Title: Probable signal recognition particle 19 kDa protein (F37F2.2) in Caenorhabditis elegans

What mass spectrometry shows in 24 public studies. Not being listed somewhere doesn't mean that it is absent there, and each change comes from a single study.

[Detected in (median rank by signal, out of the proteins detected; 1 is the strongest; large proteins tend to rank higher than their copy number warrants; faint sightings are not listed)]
  L4 larva: no. 1000 of 6000 (1 study)
  embryo: no. 890 of 1900 (1 study)
  larva: no. 1200 of 3300 (1 study)
  whole organism: no. 1500 of 4100 (6 studies, 960 to 3400)
  dauer larva: no. 1400 of 3100 (1 study)
  whole animal: no. 1800 of 4700 (4 studies, 1300 to 2000)
  whole body: no. 1900 of 5100 (7 studies, 1100 to 2500)
  gonad: no. 1400 of 2500 (1 study)
  young adult: no. 2000 of 5200 (2 studies, 1600 to 2400)
  intestine: no. 1500 of 2100 (1 study)

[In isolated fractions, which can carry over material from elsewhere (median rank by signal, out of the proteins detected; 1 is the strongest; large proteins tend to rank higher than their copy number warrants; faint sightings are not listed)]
  L4 larva, mitochondria: no. 720 of 5900 (1 study)

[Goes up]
  day 5 vs day 1 of adulthood, wild type, in whole adult C. elegans worms: 2.7-fold (n=4)

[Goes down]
  mobility class C vs mobility class B, in single whole aged Caenorhabditis elegans worms: quantified only in Class B (n=10)
  adult day 12 vs adult day 2, both control RNAi, in whole adult Caenorhabditis elegans worms fed E. coli HT115: 1.8-fold (n=5)

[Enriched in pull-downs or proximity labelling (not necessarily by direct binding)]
  ENDU-2::EGFP pull-down vs control pull-down, in anti-GFP immunoprecipitates from Caenorhabditis elegans animals: quantified only in ENDU-2 IP (n=2)